Title: Hordeum vulgare A0A287ITX4 Isocitrate dehydrogenase

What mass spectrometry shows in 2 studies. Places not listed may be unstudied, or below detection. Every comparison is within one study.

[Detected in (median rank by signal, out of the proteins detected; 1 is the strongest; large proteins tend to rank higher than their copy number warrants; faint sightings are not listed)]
root tip | no. 490 of 3900 (1 study)
root | no. 680 of 1900 (1 study)
shoot | no. 1100 of 1800 (1 study)

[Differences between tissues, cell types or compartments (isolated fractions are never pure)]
shoot vs root, untreated, in Hordeum vulgare: 1.5x lower (n=3)